Title: cyn-5 – Peptidyl-prolyl cis-trans isomerase 5, Caenorhabditis elegans

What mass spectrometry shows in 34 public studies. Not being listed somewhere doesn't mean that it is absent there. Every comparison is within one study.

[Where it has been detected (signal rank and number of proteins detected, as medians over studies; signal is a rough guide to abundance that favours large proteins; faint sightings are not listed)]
- whole body	rank 220 of 4700 (9 studies, middle half 180 to 260)
- L4 larva	rank 210 of 3800 (2 studies, 160 to 260)
- whole organism	rank 230 of 3800 (7 studies, 150 to 1100)
- larva	rank 210 of 3300 (1 study)
- adult worm	rank 200 of 2100 (1 study)
- whole animal	rank 320 of 4700 (4 studies, 200 to 450)
- intestine	rank 220 of 2100 (1 study)
- dauer larva	rank 270 of 3100 (1 study)
- whole worm	rank 200 of 1400 (1 study)
- young adult	rank 380 of 3000 (4 studies, 160 to 770)
- gonad	rank 360 of 2500 (1 study)
- embryo	rank 400 of 1900 (1 study)
- germline	rank 410 of 720 (1 study)
- gravid adult	rank 1400 of 3400 (1 study)

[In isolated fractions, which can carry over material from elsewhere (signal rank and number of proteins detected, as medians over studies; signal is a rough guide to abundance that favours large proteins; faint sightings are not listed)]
- L4 larva, mitochondria	rank 69 of 5900 (1 study)
- whole-animal lysate, soluble fraction	rank 210 of 4000 (1 study)
- whole animal, polysomes	rank 420 of 2900 (1 study)
- whole animal, insoluble fraction	rank 660 of 3900 (1 study)

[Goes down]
- single whole adult Caenorhabditis elegans worms | adult day 10 vs adult day 1 | 1.8-fold (n=10)
- insoluble fraction of lysate from non-synchronized hsp-17 deletion Caenorhabditis elegans heated at 37 °C | added Hsp16.2 vs no added chaperone | quantified only in lysate alone (n=4)
- insoluble fraction of lysate from non-synchronized hsp-17 deletion Caenorhabditis elegans heated at 37 °C | added Sip1 vs no added chaperone | quantified only in lysate alone (n=4)
- whole adult C. elegans worms | day 15 vs day 1 of adulthood, wild type | 2.4-fold (n=4)

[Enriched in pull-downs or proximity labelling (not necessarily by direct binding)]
- anti-GFP immunoprecipitates from Caenorhabditis elegans animals | ENDU-2::EGFP pull-down vs control pull-down | quantified only in ENDU-2 IP (n=2)

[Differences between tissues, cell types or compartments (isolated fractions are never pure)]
- Caenorhabditis elegans | gonad vs intestine, single-worm tissue | 2.6-fold lower (n=6)
- Caenorhabditis elegans | gonad vs intestine, tissue pooled from five worms | 3.7-fold lower (n=4)
- Caenorhabditis elegans | gonad vs intestine | 4.2-fold lower (n=3)